TG 14:0_22:5_18:0

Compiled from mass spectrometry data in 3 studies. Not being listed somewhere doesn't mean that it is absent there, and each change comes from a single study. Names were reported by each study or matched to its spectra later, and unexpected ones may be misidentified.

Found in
U2OS cells (Homo sapiens) [1 study]
blood plasma (Homo sapiens) [1 study]
lung (Mus musculus) [1 study]
lung (Mus musculus with Mycobacterium tuberculosis) [1 study]

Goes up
diabetic kidney disease vs healthy control [blood plasma of adult human donors]: 1.7× (n=15)
dimerizer (8 h) vs untreated [human U2OS osteosarcoma cells expressing Dmr-PERK]: 2× (n=3)
dimerizer (24 h) vs untreated [human U2OS osteosarcoma cells expressing Dmr-PERK]: 3.7× (n=3)